# Proteome of cultured human liver endothelial cells (1 to 468 of 8440)

Endothelial cells from human liver were grown in culture and lysed whole for label-free proteomics. These untreated cells are part of a comparison of endothelium from different organs, each with and without interferon-gamma stimulation.

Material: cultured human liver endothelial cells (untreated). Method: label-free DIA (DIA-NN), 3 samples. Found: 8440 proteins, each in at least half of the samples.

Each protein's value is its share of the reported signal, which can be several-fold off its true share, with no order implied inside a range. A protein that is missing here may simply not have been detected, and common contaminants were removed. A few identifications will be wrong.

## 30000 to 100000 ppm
Actin, cytoplasmic 1 (ACTB/ACTG1)

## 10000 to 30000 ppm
Glyceraldehyde-3-phosphate dehydrogenase (GAPDH)
Histone H2AX (H2AX/H2AC21)
Histone H2B type 1-K (H2BC12/H2BC12L/H2BC5/…)
Galectin-1 (LGALS1)
Vimentin (VIM)

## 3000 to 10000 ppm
Actin, cytoplasmic 2 (ACTG1)
Neuroblast differentiation-associated protein AHNAK (AHNAK)
Fructose-bisphosphate aldolase A (ALDOA)
Annexin A2 (ANXA2)
Annexin A5 (ANXA5)
Cofilin-1 (CFL1)
Alpha-enolase (ENO1)
Fibronectin (FN1)
Histone H2A type 1-B/E (H2AC4/H2AC20/H2AC18/…)
Histone H3-7 (H3-7)
Histone H4 (H4C1)
Heat shock protein beta-1 (HSPB1)
L-lactate dehydrogenase A chain (LDHA)
Macrophage migration inhibitory factor (MIF)
Profilin-1 (PFN1)
Pyruvate kinase PKM (PKM)
Peptidyl-prolyl cis-trans isomerase A (PPIA)
Peptidyl-prolyl cis-trans isomerase A-like 4H (PPIAL4H/PPIA)
Protein S100-A6 (S100A6)
Protein-glutamine gamma-glutamyltransferase 2 (TGM2)
Thrombospondin-1 (THBS1)
Tubulin alpha-1C chain (TUBA1C)
Tubulin alpha-4A chain (TUBA4A/TUBA1C/TUBA8)
Tubulin beta chain (TUBB)
Tubulin beta 8B (TUBB8B/TUBB4A/TUBB/…)
Thioredoxin domain-containing protein 5 (TXNDC5)
14-3-3 protein zeta/delta (YWHAZ)

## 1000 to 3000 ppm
Alpha-actinin-1 (ACTN1)
Aldehyde dehydrogenase 1A1 (ALDH1A1)
Annexin A1 (ANXA1)
Rho GDP-dissociation inhibitor 1 (ARHGDIA)
ATP synthase F(1) complex subunit alpha, mitochondrial (ATP5F1A)
ATP synthase F(1) complex subunit beta, mitochondrial (ATP5F1B)
Calreticulin (CALR)
Calumenin (CALU)
Calnexin (CANX)
Adenylyl cyclase-associated protein 1 (CAP1)
T-complex protein 1 subunit theta (CCT8)
Cytoskeleton-associated protein 4 (CKAP4)
Chloride intracellular channel protein 1 (CLIC1)
Citrate synthase, mitochondrial (CS)
Cathepsin B (CTSB)
Cathepsin D (CTSD)
Elongation factor 1-alpha 1 (EEF1A1/EEF1A1P5)
Elongation factor 2 (EEF2)
Fatty acid-binding protein, adipocyte (FABP4)
Fatty acid-binding protein 5 (FABP5)
Peptidyl-prolyl cis-trans isomerase FKBP1A (FKBP1A)
Filamin-A (FLNA)
Filamin-B (FLNB)
Glutathione S-transferase omega-1 (GSTO1)
Glutathione S-transferase P (GSTP1)
Histone H1.4 (H1-4/H1-3/H1-2)
Histone H1.5 (H1-5)
Histone H3.1 (H3C1/H3-3A/H3-4/…)
Heterogeneous nuclear ribonucleoproteins A2/B1 (HNRNPA2B1)
Heterogeneous nuclear ribonucleoprotein K (HNRNPK)
Heat shock protein HSP 90-beta (HSP90AB1)
Endoplasmin (HSP90B1)
Endoplasmic reticulum chaperone BiP (HSPA5)
Heat shock cognate 71 kDa protein (HSPA8)
60 kDa heat shock protein, mitochondrial (HSPD1)
10 kDa heat shock protein, mitochondrial (HSPE1)
Basement membrane-specific heparan sulfate proteoglycan core protein (HSPG2)
Lysosome-associated membrane glycoprotein 1 (LAMP1)
Lysosome-associated membrane glycoprotein 2 (LAMP2)
L-lactate dehydrogenase B chain (LDHB)
Prelamin-A/C (LMNA)
Malate dehydrogenase, mitochondrial (MDH2)
Multimerin-1 (MMRN1)
Moesin (MSN)
Myosin-9 (MYH9)
Myosin regulatory light chain 12B (MYL12B/MYL12A)
Myosin light polypeptide 6 (MYL6)
Myosin regulatory light polypeptide 9 (MYL9)
Nicotinamide phosphoribosyltransferase (NAMPT)
Nucleophosmin (NPM1)
Protein disulfide-isomerase (P4HB)
Protein disulfide-isomerase A3 (PDIA3)
Protein disulfide-isomerase A4 (PDIA4)
Protein disulfide-isomerase A6 (PDIA6)
PDZ and LIM domain protein 1 (PDLIM1)
Phosphoglycerate mutase 1 (PGAM1)
Phosphoglycerate mutase 2 (PGAM2/PGAM1)
6-phosphogluconate dehydrogenase, decarboxylating (PGD)
Phosphoglycerate kinase 1 (PGK1)
Peptidyl-prolyl cis-trans isomerase B (PPIB)
Lysosomal Pro-X carboxypeptidase (PRCP)
Peroxiredoxin-1 (PRDX1)
Peroxiredoxin-6 (PRDX6)
Prosaposin (PSAP)
Prostaglandin E synthase 3 (PTGES3)
Prothymosin alpha (PTMA)
GTP-binding nuclear protein Ran (RAN)
Rho-related GTP-binding protein RhoC (RHOC/RHOA)
Large ribosomal subunit protein uL11 (RPL12)
Large ribosomal subunit protein eL18 (RPL18)
Large ribosomal subunit protein uL23 (RPL23A)
Large ribosomal subunit protein uL24 (RPL26/RPL26L1)
Large ribosomal subunit protein uL15 (RPL27A)
Large ribosomal subunit protein uL4 (RPL4)
Large ribosomal subunit protein eL6 (RPL6)
Small ribosomal subunit protein uS15 (RPS13)
Small ribosomal subunit protein uS13 (RPS18)
Small ribosomal subunit protein eS25 (RPS25)
Ubiquitin-ribosomal protein eS31 fusion protein (RPS27A)
Small ribosomal subunit protein eS1 (RPS3A)
Small ribosomal subunit protein eS6 (RPS6)
Small ribosomal subunit protein eS8 (RPS8)
Small ribosomal subunit protein uS4 (RPS9)
Small ribosomal subunit protein uS2 (RPSA)
Reticulon-4 (RTN4)
Protein S100-A10 (S100A10)
Plasminogen activator inhibitor 1 (SERPINE1)
Serpin H1 (SERPINH1)
Serine/arginine-rich splicing factor 3 (SRSF3)
Transgelin-2 (TAGLN2)
Transketolase (TKT)
Thymosin beta-10 (TMSB10)
Thymosin beta-4 (TMSB4X)
Triosephosphate isomerase (TPI1)
Tropomyosin alpha-4 chain (TPM4)
Tripeptidyl-peptidase 1 (TPP1)
Tubulin alpha chain-like 3 (TUBAL3/TUBA4A/TUBA1C/…)
Tubulin beta-6 chain (TUBB6)
Ubiquitin carboxyl-terminal hydrolase isozyme L1 (UCHL1)
Synaptic vesicle membrane protein VAT-1 homolog (VAT1)
Transitional endoplasmic reticulum ATPase (VCP)
von Willebrand factor (VWF)
WD repeat-containing protein 1 (WDR1)

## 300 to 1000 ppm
Active breakpoint cluster region-related protein (ABR)
ATP-citrate synthase (ACLY)
Cytosolic acyl coenzyme A thioester hydrolase (ACOT7)
Alpha-actinin-4 (ACTN4)
Actin-related protein 2 (ACTR2)
Actin-related protein 3 (ACTR3)
Adenosylhomocysteinase (AHCY)
Adenylate kinase 2, mitochondrial (AK2)
Aldo-keto reductase family 1 member A1 (AKR1A1)
Alpha-1,3/1,6-mannosyltransferase ALG2 (ALG2)
Acidic leucine-rich nuclear phosphoprotein 32 family member A (ANP32A)
Acidic leucine-rich nuclear phosphoprotein 32 family member B (ANP32B)
Aminopeptidase N (ANPEP)
Annexin A6 (ANXA6)
Adipocyte plasma membrane-associated protein (APMAP)
Adenine phosphoribosyltransferase (APRT)
Coatomer subunit delta (ARCN1)
ADP-ribosylation factor 3 (ARF3/ARF1)
ADP-ribosylation factor 4 (ARF4)
Rho GDP-dissociation inhibitor 2 (ARHGDIB)
Actin-related protein 2/3 complex subunit 1B (ARPC1B)
Actin-related protein 2/3 complex subunit 2 (ARPC2)
Actin-related protein 2/3 complex subunit 3 (ARPC3)
Actin-related protein 2/3 complex subunit 4 (ARPC4)
Sodium/potassium-transporting ATPase subunit alpha-1 (ATP1A1)
ATP synthase F(0) complex subunit e, mitochondrial (ATP5ME)
ATP synthase F(0) complex subunit g, mitochondrial (ATP5MG)
Barrier-to-autointegration factor (BANF1)
Apoptosis regulator BAX (BAX)
B-cell receptor-associated protein 31 (BCAP31)
Basigin (BSG)
Calmodulin-1 (CALM1/CALM2/CALM3)
Calpain-2 catalytic subunit (CAPN2)
Calpain small subunit 1 (CAPNS1)
F-actin-capping protein subunit alpha-1 (CAPZA1)
F-actin-capping protein subunit beta (CAPZB)
Caveolin-1 (CAV1)
Caveolae-associated protein 1 (CAVIN1)
Caveolae-associated protein 2 (CAVIN2)
CCN family member 1 (CCN1)
CCN family member 2 (CCN2)
T-complex protein 1 subunit beta (CCT2)
T-complex protein 1 subunit gamma (CCT3)
T-complex protein 1 subunit delta (CCT4)
T-complex protein 1 subunit epsilon (CCT5)
T-complex protein 1 subunit zeta (CCT6A)
T-complex protein 1 subunit eta (CCT7)
CD59 glycoprotein (CD59)
CD63 antigen (CD63)
CD9 antigen (CD9)
Hsp90 co-chaperone Cdc37 (CDC37)
Cell division control protein 42 homolog (CDC42)
Cadherin-13 (CDH13)
Chloride intracellular channel protein 4 (CLIC4)
Clathrin heavy chain 1 (CLTC)
UMP-CMP kinase (CMPK1)
Calponin-3 (CNN3)
Collagen alpha-1(XVIII) chain (COL18A1)
Collagen alpha-1(I) chain (COL1A1)
Collagen alpha-2(IV) chain (COL4A2)
Coatomer subunit beta' (COPB2)
Coronin-1C (CORO1C)
Coactosin-like protein (COTL1)
Cytochrome c oxidase subunit 4 isoform 1, mitochondrial (COX4I1)
Cytochrome c oxidase subunit 5B, mitochondrial (COX5B)
Cystatin-B (CSTB)
Dipeptidyl peptidase 1 (CTSC)
Src substrate cortactin (CTTN)
NADH-cytochrome b5 reductase 3 (CYB5R3)
Acyl-CoA-binding protein (DBI)
Drebrin (DBN1)
Dolichyl-diphosphooligosaccharide--protein glycosyltransferase 48 kDa subunit (DDOST)
D-dopachrome decarboxylase (DDT)
ATP-dependent RNA helicase DDX3X (DDX3X/DDX3Y)
ATP-dependent RNA helicase A (DHX9)
DnaJ homolog subfamily B member 4 (DNAJB4)
Dihydropyrimidinase-related protein 2 (DPYSL2)
Dihydropyrimidinase-related protein 3 (DPYSL3)
Destrin (DSTN)
Cytoplasmic dynein 1 heavy chain 1 (DYNC1H1)
Elongation factor 1-beta (EEF1B2)
Elongation factor 1-delta (EEF1D)
Elongation factor 1-gamma (EEF1G)
EGF-containing fibulin-like extracellular matrix protein 1 (EFEMP1)
EH domain-containing protein 2 (EHD2)
Eukaryotic initiation factor 4A-I (EIF4A1)
Eukaryotic translation initiation factor 5A-1 (EIF5A/EIF5A2)
Eukaryotic translation initiation factor 6 (EIF6)
Endoglin (ENG)
Epiplakin (EPPK1/PLEC)
Enhancer of rudimentary homolog (ERH)
Endoplasmic reticulum resident protein 29 (ERP29)
Endoplasmic reticulum resident protein 44 (ERP44)
Electron transfer flavoprotein subunit alpha, mitochondrial (ETFA)
Ubiquitin-like FUBI-ribosomal protein eS30 fusion protein (FAU)
Peptidyl-prolyl cis-trans isomerase FKBP10 (FKBP10)
Filamin-C (FLNC)
Fascin (FSCN1)
Glucose-6-phosphate 1-dehydrogenase (G6PD)
Neutral alpha-glucosidase AB (GANAB)
Rab GDP dissociation inhibitor beta (GDI2)
GTPase IMAP family member 4 (GIMAP4)
Lactoylglutathione lyase (GLO1)
Guanine nucleotide-binding protein G(i) subunit alpha-2 (GNAI2)
N-acetylglucosamine-6-sulfatase (GNS)
Aspartate aminotransferase, mitochondrial (GOT2)
Glucose-6-phosphate isomerase (GPI)
Glutathione peroxidase 1 (GPX1)
Gelsolin (GSN)
Histone H1.2 (H1-2)
Putative histone H2B type 2-C (H2BC20P/H2BC19P)
Trifunctional enzyme subunit alpha, mitochondrial (HADHA)
Trifunctional enzyme subunit beta, mitochondrial (HADHB)
Hedgehog-interacting protein (HHIP)
Adenosine 5'-monophosphoramidase HINT1 (HINT1)
Hexokinase-1 (HK1)
Signal peptide peptidase (HM13)
High mobility group protein HMG-I/HMG-Y (HMGA1)
High mobility group protein B1 (HMGB1)
Heterogeneous nuclear ribonucleoprotein A1 (HNRNPA1/HNRNPA1L2)
Heterogeneous nuclear ribonucleoprotein A3 (HNRNPA3)
Heterogeneous nuclear ribonucleoproteins C1/C2 (HNRNPC)
Heterogeneous nuclear ribonucleoprotein D0 (HNRNPD)
Heterogeneous nuclear ribonucleoprotein D-like (HNRNPDL)
Heterogeneous nuclear ribonucleoprotein H (HNRNPH1)
Heterogeneous nuclear ribonucleoprotein M (HNRNPM)
Heterogeneous nuclear ribonucleoprotein U (HNRNPU)
Heat shock protein HSP 90-alpha (HSP90AA1)
Heat shock 70 kDa protein 1A (HSPA1A/HSPA1B)
Heat shock 70 kDa protein 1-like (HSPA1L)
Heat shock 70 kDa protein 6 (HSPA6)
Stress-70 protein, mitochondrial (HSPA9)
Serine protease HTRA1 (HTRA1)
Hypoxia up-regulated protein 1 (HYOU1)
Isocitrate dehydrogenase [NADP] cytoplasmic (IDH1)
Interleukin enhancer-binding factor 2 (ILF2)
Interleukin enhancer-binding factor 3 (ILF3)
2-hydroxyacyl-CoA lyase 2 (ILVBL)
Ras GTPase-activating-like protein IQGAP1 (IQGAP1)
Integrin alpha-5 (ITGA5)
Integrin beta-1 (ITGB1)
BTB/POZ domain-containing protein KCTD12 (KCTD12)
KH domain-containing, RNA-binding, signal transduction-associated protein 1 (KHDRBS1)
Importin subunit beta-1 (KPNB1)
Keratin, type I cytoskeletal 18 (KRT18)
Keratin, type I cytoskeletal 19 (KRT19)
Keratin, type II cytoskeletal 7 (KRT7)
Keratin, type II cytoskeletal 8 (KRT8)
LIM and SH3 domain protein 1 (LASP1)
Vesicular integral-membrane protein VIP36 (LMAN2)
Leucine-rich repeat-containing protein 59 (LRRC59)
Acyl-protein thioesterase 2 (LYPLA2)
Core histone macro-H2A.1 (MACROH2A1)
Microtubule-associated protein 4 (MAP4)
Myristoylated alanine-rich C-kinase substrate (MARCKS)
Cell surface glycoprotein MUC18 (MCAM)
Malate dehydrogenase, cytoplasmic (MDH1)
Microsomal glutathione S-transferase 2 (MGST2)
Cytochrome c oxidase subunit 2 (MT-CO2)
Myotrophin (MTPN)
Major vault protein (MVP)
N-acetylneuraminate-9-phosphate synthase (NANS)
Nucleolin (NCL)
Ubiquitin-like protein NEDD8 (NEDD8)
Nestin (NES)
Nucleoside diphosphate kinase A (NME1)
Putative nucleoside diphosphate kinase (NME2P1/NME2)
Nicotinamide N-methyltransferase (NNMT)
NAD(P)H dehydrogenase [quinone] 1 (NQO1)
5'-nucleotidase (NT5E)
Nuclear transport factor 2 (NUTF2)
Platelet-activating factor acetylhydrolase IB subunit alpha2 (PAFAH1B2)
Parkinson disease protein 7 (PARK7)
Poly(rC)-binding protein 1 (PCBP1)
Poly(rC)-binding protein 2 (PCBP2)
Poly(rC)-binding protein 3 (PCBP3/PCBP1/PCBP2)
Programmed cell death 6-interacting protein (PDCD6IP)
PDZ and LIM domain protein 5 (PDLIM5)
Phosphatidylethanolamine-binding protein 1 (PEBP1)
Platelet endothelial cell adhesion molecule (PECAM1)
ATP-dependent 6-phosphofructokinase, platelet type (PFKP)
Prohibitin 1 (PHB1)
Prohibitin-2 (PHB2)
Plectin (PLEC)
Plastin-3 (PLS3)
Purine nucleoside phosphorylase (PNP)
Serum paraoxonase/arylesterase 2 (PON2)
Inorganic pyrophosphatase (PPA1)
Inorganic pyrophosphatase 2, mitochondrial (PPA2)
Serine/threonine-protein phosphatase 2A 65 kDa regulatory subunit A alpha isoform (PPP2R1A)
Peroxiredoxin-2 (PRDX2)
Thioredoxin-dependent peroxide reductase, mitochondrial (PRDX3)
Peroxiredoxin-5, mitochondrial (PRDX5)
Glucosidase 2 subunit beta (PRKCSH)
Protein arginine N-methyltransferase 1 (PRMT1)
Peroxiredoxin-like 2A (PRXL2A)
Proteasome subunit alpha type-1 (PSMA1)
Proteasome subunit alpha type-7 (PSMA7)
Proteasome subunit beta type-1 (PSMB1)
Proteasome subunit beta type-2 (PSMB2)
26S proteasome regulatory subunit 4 (PSMC1)
Proteasome activator complex subunit 1 (PSME1)
Polypyrimidine tract-binding protein 1 (PTBP1)
Parathymosin (PTMS)
Ras-related protein Rab-11A (RAB11A/RAB11B)
Ras-related protein Rab-7a (RAB7A)
Ras-related C3 botulinum toxin substrate 1 (RAC1)
Ras-related C3 botulinum toxin substrate 3 (RAC3/RAC1)
Small ribosomal subunit protein RACK1 (RACK1)
Ras-related protein Rap-1A (RAP1A)
Ras-related protein Rap-1b (RAP1B/RAP1A)
Retinol-binding protein 1 (RBP1)
Reticulocalbin-1 (RCN1)
Transforming protein RhoA (RHOA)
Ribonuclease inhibitor (RNH1)
Large ribosomal subunit protein uL16 (RPL10)
Large ribosomal subunit protein uL1 (RPL10A)
Large ribosomal subunit protein uL5 (RPL11)
Large ribosomal subunit protein eL13 (RPL13)
Large ribosomal subunit protein uL13 (RPL13A)
Large ribosomal subunit protein eL14 (RPL14)
Large ribosomal subunit protein eL15 (RPL15)
Large ribosomal subunit protein uL22 (RPL17)
Large ribosomal subunit protein eL20 (RPL18A)
Large ribosomal subunit protein eL19 (RPL19)
Large ribosomal subunit protein eL21 (RPL21)
Large ribosomal subunit protein eL22 (RPL22)
Large ribosomal subunit protein uL14 (RPL23)
Large ribosomal subunit protein eL24 (RPL24)
Large ribosomal subunit protein eL27 (RPL27)
Large ribosomal subunit protein eL28 (RPL28)
Large ribosomal subunit protein eL29 (RPL29)
Large ribosomal subunit protein uL3 (RPL3)
Large ribosomal subunit protein eL30 (RPL30)
Large ribosomal subunit protein eL31 (RPL31)
Large ribosomal subunit protein eL32 (RPL32)
Large ribosomal subunit protein eL34 (RPL34)
Large ribosomal subunit protein uL29 (RPL35)
Large ribosomal subunit protein eL33 (RPL35A)
Large ribosomal subunit protein eL36 (RPL36)
Large ribosomal subunit protein eL38 (RPL38)
Large ribosomal subunit protein eL39 (RPL39/RPL39P5)
Large ribosomal subunit protein uL18 (RPL5)
Large ribosomal subunit protein uL30 (RPL7)
Large ribosomal subunit protein eL8 (RPL7A)
Large ribosomal subunit protein uL2 (RPL8)
Large ribosomal subunit protein uL6 (RPL9)
Large ribosomal subunit protein uL10 (RPLP0)
Large ribosomal subunit protein P1 (RPLP1)
Large ribosomal subunit protein P2 (RPLP2)
Dolichyl-diphosphooligosaccharide--protein glycosyltransferase subunit 1 (RPN1)
Small ribosomal subunit protein eS10 (RPS10)
Small ribosomal subunit protein eS12 (RPS12)
Small ribosomal subunit protein uS11 (RPS14)
Small ribosomal subunit protein uS19 (RPS15)
Small ribosomal subunit protein uS8 (RPS15A)
Small ribosomal subunit protein uS9 (RPS16)
Small ribosomal subunit protein eS17 (RPS17)
Small ribosomal subunit protein eS19 (RPS19)
Small ribosomal subunit protein uS5 (RPS2)
Small ribosomal subunit protein uS10 (RPS20)
Small ribosomal subunit protein eS21 (RPS21)
Small ribosomal subunit protein eS26 (RPS26)
Small ribosomal subunit protein eS27 (RPS27/RPS27L)
Small ribosomal subunit protein eS28 (RPS28)
Small ribosomal subunit protein uS3 (RPS3)
Small ribosomal subunit protein eS4, X isoform (RPS4X)
Small ribosomal subunit protein eS4, Y isoform 1 (RPS4Y1/RPS4X/RPS4Y2)
Small ribosomal subunit protein uS7 (RPS5)
Small ribosomal subunit protein eS7 (RPS7)
Protein S100-A11 (S100A11)
Lysosome membrane protein 2 (SCARB2)
Sterol carrier protein 2 (SCP2)
Vesicle-trafficking protein SEC22b (SEC22B)
Protein transport protein Sec31A (SEC31A)
Protein transport protein Sec61 subunit beta (SEC61B)
Protein transport protein Sec61 subunit gamma (SEC61G)
Septin-2 (SEPTIN2)
Serpin B9 (SERPINB9)
Protein SET (SET)
Splicing factor, proline- and glutamine-rich (SFPQ)
SH3 domain-binding glutamic acid-rich-like protein 3 (SH3BGRL3)
Solute carrier family 25 member 3 (SLC25A3)
ADP/ATP translocase 2 (SLC25A5)
ADP/ATP translocase 3 (SLC25A6)
Staphylococcal nuclease domain-containing protein 1 (SND1)
Small nuclear ribonucleoprotein E (SNRPE)
NHP2-like protein 1 (SNU13)
Superoxide dismutase [Cu-Zn] (SOD1)
Superoxide dismutase [Mn], mitochondrial (SOD2)
SPARC (SPARC)
Steroid receptor RNA activator 1 (SRA1)
Sorcin (SRI)
Serine/arginine-rich splicing factor 1 (SRSF1)
Translocon-associated protein subunit alpha (SSR1)
Translocon-associated protein subunit delta (SSR4)
Hsc70-interacting protein (ST13)
Stress-induced-phosphoprotein 1 (STIP1)
Stathmin (STMN1)
Stomatin (STOM)
Activated RNA polymerase II transcriptional coactivator p15 (SUB1)
Surfeit locus protein 4 (SURF4)
Transaldolase (TALDO1)
T-complex protein 1 subunit alpha (TCP1)
Tissue factor pathway inhibitor 2 (TFPI2)
Talin-1 (TLN1)
Tropomyosin alpha-3 chain (TPM3)
Translationally-controlled tumor protein (TPT1)
Transcription intermediary factor 1-beta (TRIM28)
Tubulin alpha-3E chain (TUBA3E)
Tubulin beta-4A chain (TUBB4A/TUBB4B)
Elongation factor Tu, mitochondrial (TUFM)
Thioredoxin (TXN)
Thioredoxin domain-containing protein 17 (TXNDC17)
Ubiquitin-like modifier-activating enzyme 1 (UBA1)
SUMO-conjugating enzyme UBC9 (UBE2I)
Ubiquitin-conjugating enzyme E2 L3 (UBE2L3)
Ubiquitin-conjugating enzyme E2 N (UBE2N)
Ubiquitin-conjugating enzyme E2 variant 1 (UBE2V1)
UTP--glucose-1-phosphate uridylyltransferase (UGP2)
Vesicle-associated membrane protein-associated protein A (VAPA)
Vinculin (VCL)
Non-selective voltage-gated ion channel VDAC1 (VDAC1)
Non-selective voltage-gated ion channel VDAC2 (VDAC2)
Tryptophan--tRNA ligase, cytoplasmic (WARS1)
Xaa-Pro aminopeptidase 3 (XPNPEP3)
X-ray repair cross-complementing protein 5 (XRCC5)
X-ray repair cross-complementing protein 6 (XRCC6)
14-3-3 protein beta/alpha (YWHAB)
14-3-3 protein epsilon (YWHAE)
14-3-3 protein gamma (YWHAG)
Zyxin (ZYX)

Fatty acid-binding protein 4, which is expressed by microvascular endothelium as well as adipocytes, ranks among the most abundant proteins here, next to von Willebrand factor, fibronectin and thrombospondin-1. Liver sinusoidal endothelial cells lose many of their specialised features in culture, so the list may resemble generic endothelium more than sinusoids in the tissue.